General transcription factor IIF subunit 2 (TfIIFbeta), Drosophila melanogaster

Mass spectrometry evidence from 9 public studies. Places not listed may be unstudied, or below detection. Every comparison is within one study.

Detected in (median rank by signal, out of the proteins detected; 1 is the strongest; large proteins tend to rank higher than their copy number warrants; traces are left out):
- embryo	#920 of 1600 (1 study)
- prepupa	#2100 of 6900 (1 study)
- larva	#2100 of 5000 (1 study)
- S2R+ cells	#2900 of 4300 (1 study)
- testis	#3400 of 5700 (1 study)
- head	#3800 of 5800 (2 studies, 3200 to 4400)

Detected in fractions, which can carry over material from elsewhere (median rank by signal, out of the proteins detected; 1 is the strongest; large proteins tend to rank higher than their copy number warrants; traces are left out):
- embryo, nucleus	#600 of 3600 (1 study)
- L2-4 cells, final pellet	#700 of 3300 (1 study)

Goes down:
- P. entomophila infection (16 h) vs uninfected [dissected guts of adult female Drosophila melanogaster]: 1.6x (n=5)